## Bordetella pertussis cyoB Ubiquinol oxidase polypeptide I

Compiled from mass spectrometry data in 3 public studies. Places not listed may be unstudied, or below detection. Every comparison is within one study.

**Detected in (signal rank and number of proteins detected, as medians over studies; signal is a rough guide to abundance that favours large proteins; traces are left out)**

• cultured cells: rank 580 of 1500 (3 studies, 460 to 840)

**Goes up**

• Bordetella pertussis Tohama I cultured in Steiner-Scholte medium; hfq deletion vs wild type, both in iron-depleted medium: 5.1x (n=4)
• Bordetella pertussis Tohama I cultured in Steiner-Scholte medium; iron-depleted vs iron-replete medium, hfq mutant: 4.2x (n=4)